== PF3D7_1013200 (Uncharacterized protein), Plasmodium falciparum [Q8IJR3] ==

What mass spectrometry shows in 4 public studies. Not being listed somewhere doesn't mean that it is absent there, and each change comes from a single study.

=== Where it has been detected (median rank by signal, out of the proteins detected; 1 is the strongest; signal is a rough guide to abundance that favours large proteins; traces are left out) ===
• cultured cells (Plasmodium falciparum with Homo sapiens); no. 1600 of 2500 (1 study)
• gametocytes; no. 2400 of 4300 (1 study)
• cultured cells; no. 2300 of 3800 (2 studies, 1800 to 2800)
• asexual blood stage (Plasmodium falciparum with Homo sapiens); no. 3300 of 5900 (1 study)